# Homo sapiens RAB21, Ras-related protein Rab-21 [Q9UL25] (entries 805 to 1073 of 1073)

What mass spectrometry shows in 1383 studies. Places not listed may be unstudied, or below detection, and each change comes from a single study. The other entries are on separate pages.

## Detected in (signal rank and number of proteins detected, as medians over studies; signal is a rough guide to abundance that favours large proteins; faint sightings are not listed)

  H9 embryonic stem cells  no. 2600 of 4600 (1 study)
  renal proximal tubular epithelial cells  no. 3400 of 7500 (1 study)
  iPSC-derived astrocytes (Homo sapiens with JC polyomavirus)  no. 3400 of 7600 (1 study)
  giant cell tumor of bone cells  no. 3300 of 7000 (1 study)
  fibroblasts (Homo sapiens with Murine respirovirus)  no. 3500 of 7300 (1 study)
  tumor  no. 3300 of 6200 (1 study)
  A1847 cells  no. 2900 of 4400 (1 study)
  naive pluripotent stem cells  no. 2900 of 4300 (1 study)
  HFFF2 cells (Homo sapiens with Human betaherpesvirus 5)  no. 3800 of 6800 (1 study)
  HFFF-TERT fibroblasts (Homo sapiens with Human betaherpesvirus 5)  no. 3900 of 7000 (2 studies, 3800 to 4000)
  stem cell-derived cerebral organoids  no. 3500 of 5600 (1 study)
  HFFF2 cells  no. 4200 of 6700 (1 study)

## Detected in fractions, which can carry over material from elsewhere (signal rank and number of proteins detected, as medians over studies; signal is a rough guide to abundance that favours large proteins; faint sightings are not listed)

  THP-1 macrophages, lipid droplets  no. 51 of 1600 (1 study)
  P493-6 cells, membranes  no. 130 of 2700 (1 study)
  SHEP21N cells, membranes  no. 140 of 3200 (1 study)
  ARPE-19 cells, late endosomes  no. 120 of 2400 (1 study)
  NB-EBC1 cells, plasma membrane  no. 200 of 5000 (1 study)
  C91/PL cells, virions (Homo sapiens with Human T-lymphotropic virus 1)  no. 140 of 2100 (1 study)
  SK-N-AS cells, plasma membrane  no. 240 of 4400 (1 study)
  ARPE-19 cells, early endosomes  no. 200 of 2600 (1 study)
  SUM159PT cells, lipid droplets  no. 110 of 620 (1 study)
  A549 cells, late endosomes (Homo sapiens with Influenza A virus)  no. 390 of 7200 (1 study)
  A549 cells, early endosomes (Homo sapiens with Influenza A virus)  no. 400 of 7400 (1 study)
  Jurkat cells, SMA-resistant membranes  no. 180 of 1500 (1 study)
  SK-N-BE(2)-C cells, plasma membrane  no. 340 of 4900 (1 study)
  lens, urea-insoluble fraction  no. 100 of 400 (1 study)
  K562 cells, mitochondria insoluble fraction  no. 280 of 2700 (1 study)
  lung adenocarcinoma cell lines, membranes  no. 250 of 2200 (1 study)
  MDA-MB-231 cells, membranes  no. 360 of 4300 (1 study)
  red blood cells, membranes  no. 190 of 1100 (1 study)
  MRC-5 cells, membranes  no. 310 of 2800 (1 study)
  SH-SY5Y cells, plasma membrane  no. 400 of 4600 (1 study)
  IMR-5 cells, plasma membrane  no. 410 of 4500 (1 study)
  HEK293T cells, extracellular vesicles  no. 380 of 3400 (2 studies, 220 to 540)
  NBL-S cells, plasma membrane  no. 480 of 4800 (1 study)
  HEK293F cells, microsomes  no. 410 of 3500 (1 study)
  Kelly cells, plasma membrane  no. 420 of 3400 (1 study)
  HEK293T cells, REEP5-positive ER membrane vesicles  no. 440 of 3700 (1 study)
  pancreatic cancer cell lines, cell surface  no. 440 of 3600 (1 study)
  myoblasts, membranes  no. 430 of 3000 (1 study)
  ARPE-19 cells, extracellular vesicles  no. 320 of 1700 (1 study)
  PANC-1 cells, extracellular vesicles  no. 400 of 2500 (1 study)
  NLF cells, plasma membrane  no. 550 of 4300 (1 study)
  MCF7 cells, membrane and organelle fraction  no. 360 of 1800 (1 study)
  NGP cells, plasma membrane  no. 630 of 5500 (1 study)
  vascular smooth muscle cells, extracellular vesicles  no. 540 of 3900 (1 study)
  HEK293T cells, lysosomes  no. 460 of 2700 (1 study)
  MOLM-13 cells, mitochondria  no. 430 of 2100 (1 study)
  U2OS cells, mitochondrial membranes  no. 580 of 3600 (1 study)
  MDA-MB-231 cells, extracellular vesicles  no. 370 of 1500 (2 studies, 320 to 410)
  white matter, extracellular vesicles  no. 570 of 3500 (1 study)
  glioblastoma cells, mitochondria-associated membranes  no. 860 of 7500 (1 study)
  IMR-90 cells, insoluble fraction  no. 860 of 7300 (1 study)
  neuroblastoma xenograft, plasma membrane  no. 660 of 4300 (1 study)
  N/TERT keratinocytes, cell surface  no. 540 of 2800 (1 study)
  HEK293T cells, mitochondria  no. 540 of 2900 (1 study)
  retinal pigment epithelium, mitochondria-enriched fraction  no. 660 of 4100 (1 study)
  blood plasma, extracellular vesicles  no. 500 of 2300 (2 studies, 390 to 610)
  PC-3 cells, extracellular vesicles  no. 480 of 2100 (2 studies, 190 to 780)
  spinal cord, synaptoneurosomes  no. 780 of 5500 (1 study)
  fibroblasts, mitochondria-enriched membranes  no. 590 of 3100 (1 study)
  HEK293 cells, mitochondria  no. 620 of 3400 (5 studies, 590 to 1000)
  engineered vascular tissue, ECM-enriched extract (guanidine)  no. 970 of 7800 (1 study)
  Caco-2 cells, membranes  no. 570 of 2600 (1 study)
  IMR-90 cells, soluble fraction  no. 940 of 7100 (1 study)
  OMM2.5 cells, extracellular vesicles  no. 450 of 1600 (1 study)
  K562 cells, mitochondria soluble fraction  no. 530 of 2200 (1 study)
  LAPC-4 cells, extracellular vesicles  no. 860 of 5600 (1 study)
  rhabdomyosarcoma cells, membranes  no. 760 of 4500 (1 study)
  virions (Human betaherpesvirus 5 with Homo sapiens)  no. 600 of 2800 (1 study)
  PC-3 cells, membranes  no. 780 of 4600 (1 study)
  iPSC-derived cardiac fibroblast matrix, decellularized extracellular matrix  no. 880 of 5700 (1 study)
  amniotic fluid, extracellular vesicles  no. 680 of 3400 (1 study)
  K562 cells, lysosomes  no. 710 of 3700 (1 study)
  seminal plasma, extracellular vesicles  no. 550 of 2200 (1 study)
  16HBE14o- cells, microvesicles  no. 730 of 3800 (1 study)
  Jurkat cells, extracellular vesicles  no. 760 of 4100 (2 studies, 690 to 840)
  HCT116 cells, mitochondria  no. 620 of 2700 (1 study)
  HIPEC cells, extracellular vesicles  no. 570 of 2200 (1 study)
  AMO-1 cells, cell surface  no. 570 of 2200 (1 study)
  iPSC-derived astrocytes, extracellular vesicles  no. 730 of 3600 (1 study)
  aorta, heparin cation exchange peak  no. 540 of 1900 (1 study)
  iPSC-derived astrocytes, extracellular vesicles (Homo sapiens with JC polyomavirus)  no. 750 of 3600 (1 study)
  HCT116 cells, membranes  no. 760 of 3800 (1 study)
  fibroblasts, mitochondria  no. 610 of 2300 (1 study)
  SH-SY5Y cells, mitochondria  no. 690 of 3000 (1 study)
  MM.1S cells, cell surface  no. 700 of 2900 (1 study)
  ascites, extracellular vesicles  no. 720 of 2900 (1 study)
  K562 cells, lysosomal insoluble fraction  no. 800 of 3600 (1 study)
  MOLM-14 cells, extracellular vesicles  no. 710 of 2800 (1 study)
  HIPEC cells, extracellular vesicles (Homo sapiens with Human betaherpesvirus 5)  no. 640 of 2300 (1 study)
  HEK293 cells, soluble fraction  no. 890 of 4300 (1 study)
  SK-BR-3 cells, membranes  no. 680 of 2500 (1 study)
  breast adipose tissue, extracellular vesicles  no. 660 of 2300 (1 study)
  foreskin fibroblasts, cytoplasm  no. 1100 of 5900 (1 study)
  BEAS-2B cells, cytoplasm  no. 860 of 3800 (1 study)
  brain white matter, myelin  no. 950 of 4600 (1 study)
  HEK293 cells, exported nanoparticle-condensate complexes  no. 720 of 2500 (1 study)
  engineered vascular tissue, soluble extract  no. 1300 of 8100 (1 study)
  virions (Zaire ebolavirus with Homo sapiens)  no. 840 of 3300 (1 study)
  LNCaP cells, extracellular vesicles  no. 910 of 3800 (1 study)
  fetal cortex cerebroids, cellular CHAPS-soluble fraction  no. 780 of 2700 (1 study)
  MDA-MB-231 cells, cytosol  no. 970 of 4200 (1 study)
  U2OS cells, mitochondria-enriched membranes  no. 990 of 3900 (1 study)
  NCCIT cells, membranes  no. 940 of 3400 (1 study)
  HCT116 cells, nucleus  no. 1100 of 4700 (1 study)
  16HBE14o- cells, microvesicles (Homo sapiens with Mycobacteroides abscessus)  no. 1100 of 4500 (1 study)
  fibroblasts, organelles  no. 1400 of 6700 (1 study)
  induced pluripotent stem cells, mitochondria-enriched membranes  no. 980 of 3300 (1 study)
  metastatic melanoma tissue, extracellular vesicles  no. 1400 of 6000 (1 study)
  fibroblasts, organelles (Homo sapiens with Murine respirovirus)  no. 1500 of 6700 (1 study)
  HEK293F cells, cytoplasm  no. 1400 of 5700 (1 study)
  HEK293T cells, microsomes  no. 1500 of 6400 (1 study)
  angular gyrus, sarkosyl-insoluble fraction  no. 2000 of 7500 (1 study)

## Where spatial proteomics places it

  endoplasmic reticulum  MRC-5 cells, fibroblasts, liver, SGBS adipocytes, A549 cells

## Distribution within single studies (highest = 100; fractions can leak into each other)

  upper aerodigestive tract cancer cell lines 100, biliary tract cancer cell lines 98, bone cancer cell lines 75, esophagus cancer cell lines 74, down to haematopoietic and lymphoid cancer cell lines 48
  HT-29 cells 100, RKO cells 47, induced pluripotent stem cells 41
  ML-2 cells 100, HL-60 cells 76, THP-1 cells 75, MOLM-13 cells 72, down to MM1 cells 29
  CAL-33 cells 100, SK-N-AS cells 77, Jurkat cells 72, HEK293T cells 48
  LPS141 cells 100, MCF7 cells 70, A431 cells 45, Jurkat cells 44, down to NCI-H2030 cells 17
  SW1990 cells 100, Panc 10.05 cells 76, HPAC cells 76, PANC-1 cells 73, down to AsPC-1 cells 45
  SNU-182 cells 100, PLC/PRF/5 cells 87, HuH-1 cells 84, Huh7 cells 78, down to PH5CH-LTm cells 41
  CaOV3 cells 100, SK-OV-3 cells 68, JHOC-5 cells 49, ES-2 cells 46, down to KURAMOCHI cells 29
  fractions of HEK293T cells: REEP5-positive ER membrane vesicles 100, microsomes 22, whole 8
  fractions of HEK293T cells: SEC61b-positive ER membrane vesicles 100, microsomes 40, whole 21
  fractions of aorta: heparin cation exchange peak 100, anion exchange late peak 40, whole extract 33

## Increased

  22Rv1 prostate cancer cells vs benign RWPE-1 cells, both in MEM — human 22Rv1 prostate cancer cells vs human RWPE-1 benign prostate epithelial cells — 1.7x (n=3)
  actinomycin D + nutlin-3a vs untreated — human A549 lung carcinoma cells (lysate) — 2.5x (n=3)
  osteogenic induction for 14 days vs growth medium (day 0), mock control cells — human ASC/TERT1 adipose-derived mesenchymal stem cells carrying an empty vector — 2x (n=3)
  adipogenic differentiation (14 days) vs undifferentiated — human bone marrow-derived mesenchymal stromal cells expanded in culture — 1.6x (n=5)
  bone marrow (immature) reticulocytes vs circulating reticulocytes — human bone marrow reticulocytes vs human circulating reticulocytes isolated from peripheral blood — 2.1x (n=4)
  24 h after BCR stimulation vs before stimulation — primary chronic lymphocytic leukemia B cells from peripheral blood of patients, cultured ex vivo — 1.8x (n=6)
  48 h after BCR stimulation vs before stimulation — primary chronic lymphocytic leukemia B cells from peripheral blood of patients, cultured ex vivo — 1.6x (n=6)
  96 h after BCR stimulation vs before stimulation — primary chronic lymphocytic leukemia B cells from peripheral blood of patients, cultured ex vivo — 1.7x (n=6)
  cortical organoids (IDMA medium) vs undifferentiated iPSCs — 10-week cortical organoids differentiated from human induced pluripotent stem cells vs human induced pluripotent stem cells (UCLiOO017-A-1 line) — 2.6x (n=3)
  cortical organoids (BrainPhys medium) vs undifferentiated iPSCs — 10-week cortical organoids differentiated from human induced pluripotent stem cells vs human induced pluripotent stem cells (UCLiOO017-A-1 line) — 3.1x (n=3)
  Torin plus ATR inhibitor vs Torin alone — cultured human cells (FamC set) — 1.5x (n=4)
  Torin plus ATR inhibitor vs Torin alone — cultured human cells (FamB set) — 1.4x (n=4)
  embryoid bodies vs iPSCs — embryoid bodies differentiated from human hi12 iPSCs vs human hi12 induced pluripotent stem cells — 1.4x (n=3)
  Barrett's esophagus vs normal esophagus — esophageal biopsies from humans — 1.6x (n=5)
  MG132 vs DMSO in complete medium — human HEK293T cells — 2.6x (n=4)
  MG132 vs DMSO in cysteine-free medium — human HEK293T cells — 3.1x (n=4)
  MLN4924 vs DMSO in cysteine-free medium — human HEK293T cells — 1.6x (n=4)
  day 20 of HC3X differentiation vs day 0 undifferentiated — human induced pluripotent stem cells undergoing hepatogenic differentiation — 1.7x (n=4)
  HCMV infection (72 h) vs mock, in wild-type cells — human HFF-1 foreskin fibroblasts — 1.5x (n=4)
  narciclasine (24 h) vs DMSO — human HMC3 microglial cells — 1.9x (n=3)
  Torin2 (24 h) vs DMSO — human HMC3 microglial cells — 2x (n=3)
  NCGC-6782 (1 µM, 24 h) vs DMSO — human HT-1080 cells — 1.5x (n=4)
  PSTK knockout vs wild type, both treated with BSO — human HT-1080 cells — 1.7x (n=5)
  Inflachromene (5 days) vs untreated — proliferative early-passage human IMR90 lung fibroblasts — 1.6x (n=3)
  induced hepatocytes vs iPSCs, both control — induced hepatocytes differentiated from human iPSCs in culture vs human induced pluripotent stem cells — 1.5x (n=5)
  Ngn2-induced neurons (18 days) vs hiPSCs — human hiPSC-derived Ngn2-induced neurons vs human hiPSCs — 2.7x (n=2)
  day 8 vs day 0 of neuronal differentiation — H9 human embryonic stem cells differentiating into induced neurons by NGN2 induction — 1.6x (n=2)
  day 10 vs day 0 of neuronal differentiation — H9 human embryonic stem cells differentiating into induced neurons by NGN2 induction — 1.5x (n=2)
  day 12 vs day 0 of neuronal differentiation — H9 human embryonic stem cells differentiating into induced neurons by NGN2 induction — 1.5x (n=2)
  9 days of differentiation vs undifferentiated iPSCs — human iPSC-derived NGN2-induced glial-free excitatory neurons (igNeurons) differentiated from iPSCs — 1.9x (n=3)
  day 40 neurons vs undifferentiated iPSCs — human iPSC-derived NGN2-induced glial-free excitatory neurons (igNeurons) differentiated from iPSCs — 1.9x (n=3)
  day 7 of neuronal induction vs undifferentiated iPSCs — human iPSC-derived cells carrying doxycycline-inducible NGN2, cultured feeder-free — 1.8x (n=3)
  day 14 of neuronal induction vs undifferentiated iPSCs — human iPSC-derived cells carrying doxycycline-inducible NGN2, cultured feeder-free — 2.1x (n=3)
  day 60 vs day 5 of maturation, wild type — human iPSC-derived cardiomyocytes — 3.6x (n=3)
  day 60 vs day 5 of maturation, cTnC D65A mutant — human iPSC-derived cardiomyocytes — 3.5x (n=3)
  day 17 of differentiation vs day 0 — human induced pluripotent stem cells differentiated into keratinocytes in culture — 1.6x (n=5)
  day 7 of neuronal differentiation vs undifferentiated iPSCs — human KOLF2.1J iPSCs differentiated into neurons in culture — 2.8x (n=5)
  day 10 of neuronal differentiation vs undifferentiated iPSCs — human KOLF2.1J iPSCs differentiated into neurons in culture — 2.1x (n=5)
  day 14 of neuronal differentiation vs undifferentiated iPSCs — human KOLF2.1J iPSCs differentiated into neurons in culture — 2.4x (n=5)
  day 21 of neuronal differentiation vs undifferentiated iPSCs — human KOLF2.1J iPSCs differentiated into neurons in culture — 2.2x (n=5)
  day 28 of neuronal differentiation vs undifferentiated iPSCs — human KOLF2.1J iPSCs differentiated into neurons in culture — 3.8x (n=5)
  day 1 vs day 0 of doxycycline-induced NGN3 differentiation — human NGN3-inducible iPSC-derived neurons (NGN3m line) differentiated in culture — 1.8x (n=3)
  day 3 vs day 0 of doxycycline-induced NGN3 differentiation — human NGN3-inducible iPSC-derived neurons (NGN3m line) differentiated in culture — 1.7x (n=3)
  day 5 vs day 0 of doxycycline-induced NGN3 differentiation — human NGN3-inducible iPSC-derived neurons (NGN3m line) differentiated in culture — 1.7x (n=3)
  day 7 of differentiation vs day 0 iPSCs — human Ff-I01 iPSCs differentiated into hepatocyte-like cells in 2D culture — 1.6x (n=3)
  day 13 of differentiation vs day 0 iPSCs — human Ff-I01 iPSCs differentiated into hepatocyte-like cells in 2D culture — 1.7x (n=3)
  day 17 of differentiation vs day 0 iPSCs — human Ff-I01 iPSCs differentiated into hepatocyte-like cells in 2D culture — 1.8x (n=2)
  day 21 of differentiation vs day 0 iPSCs — human Ff-I01 iPSCs differentiated into hepatocyte-like cells in 2D culture — 1.7x (n=3)
  CTL019 CAR-T cells (3 days) vs no CAR-T cells, non-targeting control — human JeKo-1 mantle cell lymphoma cells with CRISPR activation — 1.5x (n=3)
  pitavastatin (24 h) vs DMSO, in BRAF-inhibitor resistant cells — human K029A melanoma cells — 1.4x (n=3)
  CL1-5 cell line vs CL1-0 cell line — membrane proteins from human lung adenocarcinoma cell lines — 1.6x (n=3)
  PMA (96 h) vs untreated — human MO3.13 oligodendroglial cell line — 1.5x (n=3)
  doxycycline-induced CDS2 knockout vs DMSO vehicle — human OMM2.5 uveal melanoma cells expressing Cas9 with a doxycycline-inducible CDS2 sgRNA — 1.3x (n=3)
  PRLX-93936 (500 nM, 10 h) vs DMSO — human PANC-1 pancreatic cancer cells — 1.5x (n=3)
  day 59 duct-like organoids vs day 13 pancreatic progenitors — pancreatic cells differentiated in vitro from human embryonic stem cell line HUES8 — 1.3x (n=3)
  500 nM brequinar (7 days) vs DMSO — human PaTu-8902 pancreatic cancer cells — 1.3x (n=3)
  5 uM brequinar (7 days) vs DMSO — human PaTu-8902 pancreatic cancer cells — 1.4x (n=3)
  blood frozen at -80 °C for 21 days vs fresh, ultracentrifuged vesicles — erythrocyte membrane vesicles from human donor erythrocytes, purified by ultracentrifugation on a citrate cushion — quantified only in purified EMVs, frozen (n=3)
  day 18 vs day 0 of neuronal induction, 3D culture — human ReNcell neural stem cells differentiated into neurons — 1.6x (n=2)
  10 µM TBBPA vs DMSO (8 days) — in vitro differentiated human SGBS adipocytes — 1.6x (n=4)
  differentiated vs undifferentiated, wild type — human SH-SY5Y neuroblastoma cells — 1.9x (n=3)
  periprosthetic joint infection vs non-infectious arthroplasty failure — sonicate fluid from arthroplasty components removed at revision surgery from people — 3.8x (n=24)
  FB23-2 (8 µM, 24 h) vs DMSO — patient-derived SU-DIPGXIII diffuse midline glioma cells — 1.8x (n=3)
  MZ1-resistant vs parental — human SUM159 breast cancer cells — 1.7x (n=4)
  Sertoli cell only syndrome vs obstructive azoospermia with normal spermatogenesis — formalin-fixed paraffin-embedded testis biopsies from men with azoospermia — 1.6x (n=9)
  20 nm ammonium gold nanoparticles (15 µg/mL, 24 h) vs untreated — undifferentiated human THP-1 monocytic cells — 1.6x (n=3)
  TNF plus cycloheximide (4 h) vs before treatment — culture supernatant of human THP-1 cells — 6.1x (n=4)
  TNF plus cycloheximide (24 h) vs before treatment — culture supernatant of human THP-1 cells — 2.9x (n=4)
  PMA-differentiated M0 macrophages vs undifferentiated THP-1 monocytes — PMA-differentiated human THP-1 macrophages vs human THP-1 cells — 1.5x (n=3)
  prostratin vs untreated — human U1 promonocytic cells latently infected with HIV-1 — 1.3x (n=3)
  DON plus prostratin vs untreated — human U1 promonocytic cells latently infected with HIV-1 — 1.3x (n=3)
  H2O2 (60 min) vs untreated — chromatin fraction of human U2OS cells — 2x (n=4)
  DON plus prostratin vs untreated — human U937 promonocytic cells — 1.4x (n=3)

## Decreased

  primary colorectal carcinoma vs normal adjacent mucosa — colon tissue of patients with metastatic colorectal cancer — 4.1x (n=4)
  doxycycline-induced EWSR1-ERG knockdown vs untreated — human EW-3 Ewing sarcoma cells with doxycycline-inducible EWSR1-ERG shRNA — 1.5x (n=3)
  25 µM mitragynine (24 h) vs DMSO vehicle — human HT-29 colorectal adenocarcinoma cells — 1.8x (n=5)
  50 µM mitragynine (24 h) vs DMSO vehicle — human HT-29 colorectal adenocarcinoma cells — 1.5x (n=5)
  iPSC 201B7 vs parental dermal fibroblasts — human induced pluripotent stem cells 201B7 vs human dermal fibroblasts HDF1388 in culture — 2.2x (n=3)
  aneurysm tissue without thrombus vs control aorta — infrarenal abdominal aorta tissue from human adults — 2.4x (n=5)
  pitavastatin plus GGPP vs pitavastatin alone, in BRAF-inhibitor resistant cells — human K029A melanoma cells — 1.4x (n=3)
  co-culture with neural progenitor cells vs spheroids alone — human MCF-7 breast cancer cells FACS-sorted from 3D spheroids — 1.4x (n=4)
  3T3-L1A-derived extracellular vesicles (2 µg/ml, 48 h) vs untreated — human MCF-7 breast cancer cells — 1.7x (n=9)
  CASP3 shRNA vs scrambled shRNA, 3 days after transduction — human MDA-MB-231 breast cancer cells — 1.4x (n=2)
  baicalein vs control, both stimulated with TGF-β1 — human MRC-5 lung fibroblast cells — 1.6x (n=3)
  HPV8-E7 wild type vs empty vector — culture supernatant of human N/TERT keratinocytes grown on fibronectin — quantified only in empty vector (n=6)
  STAU1 knockdown vs control — human RD embryonal rhabdomyosarcoma cells — 1.6x (n=3)
  48 h after enzymatic dissociation vs undissociated monolayer — human induced pluripotent stem cell-derived retinal pigment epithelium monolayers — 1.4x (n=3)

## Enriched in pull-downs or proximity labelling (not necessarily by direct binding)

  calnexin-HA pull-down vs untagged-cell pull-down, mock-infected — anti-HA pull-downs of ER-enriched post-mitochondrial fractions from human A549 cells — 4.3x (n=6)
  CD9-TurboID vs cytosolic TurboID, 30 min biotin — streptavidin pull-downs of biotinylated proteins from CD9-knockout human A549 lung epithelial cells — 2.1x (n=3)
  CD9-TurboID vs cytosolic TurboID, 60 min biotin — streptavidin pull-downs of biotinylated proteins from CD9-knockout human A549 lung epithelial cells — 3x (n=3)
  CD9-TurboID vs cytosolic TurboID, 240 min biotin — streptavidin pull-downs of biotinylated proteins from CD9-knockout human A549 lung epithelial cells — 4.7x (n=3)
  FLAG-PLIN5 pull-down vs FLAG-β-Gal pull-down — anti-FLAG pull-downs from human AC16 cardiomyocytes — 3.3x (n=3)
  mEGFP-STXBP5 VAMP-like domain pull-down vs mEGFP alone — GFP-nanobody pull-downs from human endothelial cells expressing mEGFP-tagged proteins — 3x (n=3)
  V5-MOSPD2 pull-down vs untagged control pull-down — anti-V5 nanobody pull-downs from Toxoplasma gondii ME49-infected human foreskin fibroblasts — quantified only in V5-MOSPD2 bait (n=2)
  RAB5C-SAMM50 split-TurboID vs SAMM50 C-terminal half alone, steady state — streptavidin pull-downs of biotinylated proteins from human HEK293 cells expressing split-TurboID constructs — quantified only in RAB5C-SAMM50 split (n=3)
  LYN-miniTurbo pull-down vs GFP-miniTurbo, both DMSO — streptavidin pull-downs of miniTurbo proximity labelling in human Flp-In T-REx 293 cells — 3.4x (n=3)
  TurboID-TMEM192 vs cytosolic TurboID-NES, both after starvation and replenishment — streptavidin pull-downs of biotinylated proteins from human Flp-In T-REx 293 cells expressing TurboID fusions — 6.6x (n=3)
  SFB-FAM134B pull-down vs SFB-empty pull-down, both with non-targeting siRNA — pull-downs of SFB-tagged proteins from human HEK293T cells — quantified only in FAM134B NT (n=3)
  AIFM1-HA pull-down vs mock — anti-HA pull-downs from human HEK293T AIFM1 knockout cells — quantified only in AIFM1-HA (n=4)
  TOMM22-FLAG pull-down vs empty vector pull-down, both after tBu-PhoX crosslinking — anti-FLAG pull-downs from mitochondria of human HEK293T cells — 4.8x (n=5)
  NUDT5 Y74F-3xFlag pull-down vs untagged control pull-down — anti-FLAG pull-downs from human HEK293T cells — 2.2x (n=3, technical repeats)
  StcE E447D pull-down vs unenriched lysate — StcE E447D mucin pull-downs from human K562 leukemia cell lysate vs human K562 leukemia cell lysate — 10x (n=3)
  APH1A-miniTurbo pull-down vs GFP-miniTurbo, both DMSO — streptavidin pull-downs of miniTurbo proximity labelling in human KBM7 cells — 2.4x (n=3)
  galectin-9 IP vs isotype IgG IP — anti-galectin-9 immunoprecipitates from human monocyte-derived dendritic cells vs anti-IgG isotype control immunoprecipitates from human monocyte-derived dendritic cells — quantified only in Gal9 IP (n=3)
  StcE E447D pull-down vs unenriched lysate — StcE E447D mucin pull-downs from human OVCAR-3 ovarian cancer cell lysate vs human OVCAR-3 ovarian cancer cell lysate — 10x (n=3)
  HA-Ub-PA probe pull-down vs no-probe control — anti-HA pull-downs from human SH-SY5Y neuroblastoma cell lysates — 2.1x (n=2)
  OP-1 probe (10 µM) vs null probe (20 µM) — biotin-azide Neutravidin pull-downs of photo-crosslinked probe-labelled proteins from human SJSA-1 cells — quantified only in OP-1 probe (n=4)
  StcE E447D pull-down vs unenriched lysate — StcE E447D mucin pull-downs from human SK-BR-3 breast cancer cell lysate vs human SK-BR-3 breast cancer cell lysate — 12x (n=3)

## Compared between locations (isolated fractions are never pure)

  primary adipocytes vs stromal vascular fraction — Homo sapiens — 1.9x higher (n=7)
  heparin cation exchange peak vs protein extract — guanidine-HCl extracts of thoracic aortic aneurysm tissue from patients — 3x higher (n=4)
  density fraction 4 (endo-lysosomal-enriched EVs) vs fraction 1 (plasma membrane-enriched EVs) — extracellular vesicles isolated by density gradient from postmortem brain tissue of individuals with Alzheimer's disease — 1.6x lower (n=8)
  immune-enriched vs tumor-enriched cellular neighborhood — archival FFPE triple-negative breast cancer tissue, laser-microdissected cellular neighborhoods — 2.1x higher (n=4)
  P1 subpopulation vs unfractionated bulk sEVs — Homo sapiens cardiac progenitor cells extracellular vesicles — 1.9x higher (n=4)
  P2 subpopulation vs unfractionated bulk sEVs — Homo sapiens cardiac progenitor cells extracellular vesicles — 1.8x higher (n=4)
  membrane/organelle fraction vs cytosol, resting cells — Homo sapiens CD4+ T cells — 2.4x higher (n=3)
  nucleus vs cytoplasm in mock-infected cells — Homo sapiens cultured cells — 12x lower (n=4)
  FOXJ1-positive vs FOXJ1-negative epithelium — laser-microdissected epithelial cells from human fallopian tube lesions and high-grade serous carcinoma — 1.6x lower (n=25)
  fibroblastic foci vs IPF alveoli — laser-capture microdissected formalin-fixed lung tissue from humans — 2.2x lower (n=12)
  foreskin fibroblasts vs H9 embryonic stem cells — Homo sapiens — 1.6x higher (n=3)
  foreskin fibroblasts vs HS980 embryonic stem cells — Homo sapiens — 1.5x higher (n=3)
  nuclear vs cytoplasmic fraction, mock-infected — Homo sapiens foreskin fibroblasts — 3.7x lower (n=3)
  nuclear fraction vs cytoplasmic fraction — Homo sapiens HEK293F cells — 2.1x lower (n=4)
  microsomes vs cell lysate — human HEK293T cells expressing cleavable epitope-tagged REEP5 — 2.6x higher (n=3)
  microsomes vs cell lysate — human HEK293T cells expressing cleavable epitope-tagged SEC61b — 1.8x higher (n=3)
  HT-29 cells vs iPSCs — Homo sapiens — 2.4x higher (n=3)
  Huh-7 Lunet hepatoma cells vs HEK293 cells — Homo sapiens — 1.6x higher (n=4)
  hiPS cells vs HEK293 cells, both carrying inducible KRAB-dCas9 — Homo sapiens — 1.6x lower (n=3)
  100,000 g pellet vs 10,000 g pellet — extracellular vesicles from conditioned medium of human Jurkat cells — 1.8x higher (n=3)
  KURAMOCHI vs CAOV3 cells — Homo sapiens — 3.5x lower (n=6)
  low-density vs normal-density neutrophils, both after surgery — Homo sapiens — 2x lower (n=4)
  MCF-7 vs HEK293 cells — Homo sapiens — 1.9x higher (n=3)
  MoVes vs small EVs — extracellular vesicles from human MDA-MB-231 breast cancer cells — 1.8x lower (n=3)
  extracellular vesicle fraction vs soluble factor fraction — serum-free conditioned medium of human MRC5 lung fibroblasts — 5x higher (n=5)
  small extracellular vesicles vs cell lysate — human SW480 colorectal cancer cells — 2.4x higher (n=3)
  large extracellular vesicles vs cell lysate — human SW480 colorectal cancer cells — 1.9x higher (n=3)
  small extracellular vesicles vs cell lysate — human SW620 colorectal cancer cells — 2x higher (n=3)
  large extracellular vesicles vs cell lysate — human SW620 colorectal cancer cells — 1.7x higher (n=3)
  extracellular vesicles vs whole cell lysate — Homo sapiens trophectoderm stem cells — 2x higher (n=6)

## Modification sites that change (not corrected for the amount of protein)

  K157 ubiquitylation (GlyGly on lysine) (Q9UL25): atrial fibrillation vs sinus rhythm — left atrial appendage tissue of patients undergoing cardiac valve surgery — 2.9x higher (n=3)
  S195 phosphorylation (Q9UL25): vvDD-IL2 vaccinia virus infection vs mock — human PANC-1 pancreatic carcinoma cells — 2.7x higher (n=4)
  S196 phosphorylation (Q9UL25): vvDD-IL2 vaccinia virus infection vs mock — human PANC-1 pancreatic carcinoma cells — 2.7x higher (n=4)
  T200 phosphorylation (Q9UL25): 8 days vs 0 min of differentiation — human pluripotent stem cells differentiating into cerebral organoids — 1.8x higher (n=4)
  T58 phosphorylation (Q9UL25): 10% serum (10 min) vs untreated — human DLD-1 cells — 3.3x lower (n=4)